## Pim1, Serine/threonine-protein kinase pim-1, Mus musculus [P06803]

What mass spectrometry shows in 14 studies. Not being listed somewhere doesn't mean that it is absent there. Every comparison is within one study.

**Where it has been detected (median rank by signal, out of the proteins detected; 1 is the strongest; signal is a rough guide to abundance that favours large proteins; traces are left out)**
  spinal cord macrophages; rank 4600 of 8400 (1 study)
  Th2 cells; rank 4300 of 7200 (1 study)
  CD4+ T cells; rank 4200 of 6100 (1 study)
  cytotoxic T cells; rank 4500 of 6800 (2 studies, 4400 to 4500)
  CD8+ T cells; rank 5100 of 7900 (1 study)

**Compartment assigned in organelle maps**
  cytoplasm; liver

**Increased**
  primary B cells from mouse lymph nodes, activated in culture | LPS + IL-4 stimulation vs naive | quantified only in LPS + IL-4 (n=3)
  primary B cells from mouse lymph nodes, activated in culture | rapamycin vs no rapamycin, both with anti-IgM + anti-CD40 + IL-4 | 2.3-fold (n=3)
  primary B cells from mouse lymph nodes | activated vs naive | quantified only in Activated control (n=3)
  CD19+ B cells sorted from lymph nodes of adult C57BL/6 mice | LPS and IL-4 (24 h) vs naive | quantified only in LPS + IL-4 (n=3)
  B cells purified from lymph nodes of adult C57BL/6 mice | anti-CD40 + IL-4 (40 h) vs naive | quantified only in CD40 + IL-4 (n=3)
  B cells purified from lymph nodes of adult C57BL/6 mice | anti-IgM + anti-CD40 (40 h) vs naive | quantified only in IgM + CD40 (n=3)
  B cells purified from lymph nodes of adult C57BL/6 mice | anti-IgM + anti-CD40 + IL-4 (40 h) vs naive | quantified only in IgM + CD40 + IL-4 (n=3)
  B cells purified from lymph nodes of adult C57BL/6 mice | anti-IgM + IL-4 (40 h) vs naive | quantified only in IgM + IL-4 (n=3)
  primary CD4+ T cells from mice transduced with an empty vector | CD3/CD28 activation for 24 h vs non-stimulated, empty vector | 3.7-fold (n=4)
  primary CD4+ T cells from mice transduced with an empty vector | CD3/CD28 activation for 48 h vs non-stimulated, empty vector | 2.8-fold (n=4)
  CD8+ T cells from wild-type mice | CD3/CD28 stimulation for 48 h vs not stimulated, Foxk1 knockout | 4.3-fold (n=4)
  in vitro activated cytotoxic T lymphocytes from mouse, maintained in IL-2 | 4.5 h anti-CD3 restimulation vs IL-2 only, wild type | 2-fold (n=4)
  in vitro activated cytotoxic T lymphocytes from mouse, maintained in IL-2 | 4.5 h anti-CD3 restimulation vs IL-2 only, Usp30 knockout | 2.7-fold (n=4)
  mouse cytotoxic T lymphocytes (CD8+ effector T cells) expanded in culture | anti-CD3 restimulation (4.5 h) vs IL-2 maintained unstimulated, both untreated | 2.8-fold (n=4)
  mouse Hepa1-6 hepatoma cells | 6-AN/Cys@ZIF-8 (24 h) vs untreated | 4.8-fold (n=4)
  MutuDC dendritic cell line from mouse | CpG vs mock | quantified only in CpG (n=3)
  in vitro-expanded IL-17-producing γδ T cells from mouse lymph nodes | IL-1β and IL-23 (psoriatic) vs IL-7 alone (homeostatic) | 2.2-fold (n=12)

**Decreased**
  primary CD4+ T cells from mice transduced with a Foxk1 vector vs primary CD4+ T cells from mice transduced with an empty vector | FOXK1 overexpression vs empty vector, non-stimulated | 2-fold (n=4)
  in vitro activated cytotoxic T lymphocytes from mouse, maintained in IL-2 | cycloheximide vs none, during 4.5 h anti-CD3 restimulation, Usp30 knockout | 18-fold (n=4)
  mouse cytotoxic T lymphocytes (CD8+ effector T cells) expanded in culture | doxycycline (4.5 h) vs untreated, both restimulated with anti-CD3 | 2-fold (n=4)
  in vitro-differentiated OT-I effector cytotoxic T lymphocytes from mouse splenocytes | actinomycin D vs DMSO in anti-CD3-stimulated cells (4 h) | 3.5-fold (n=4)
  Lin-negative leukemia stem cells sorted from spleens of leukemic mice | Slc6a6 (TauT) knockout vs wild type | 1.5-fold (n=5)